Os01g0622300 – Uroporphyrinogen decarboxylase 1, chloroplastic in Oryza sativa

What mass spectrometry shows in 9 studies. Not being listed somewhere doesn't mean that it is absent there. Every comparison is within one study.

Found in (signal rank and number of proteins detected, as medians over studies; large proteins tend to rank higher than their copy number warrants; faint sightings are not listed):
leaf | rank 2100 of 6200 (7 studies, 390 to 3100)
shoot | rank 1800 of 4300 (1 study)
seedling | rank 1800 of 4200 (1 study)
shoot (Oryza sativa with Rhizoctonia solani) | rank 2000 of 4300 (1 study)
leaf (Oryza sativa with Magnaporthe oryzae) | rank 1600 of 2300 (1 study)
seed | rank 3800 of 6000 (1 study)

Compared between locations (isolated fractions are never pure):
seed vs leaf — Oryza sativa — 1.8-fold lower (n=3)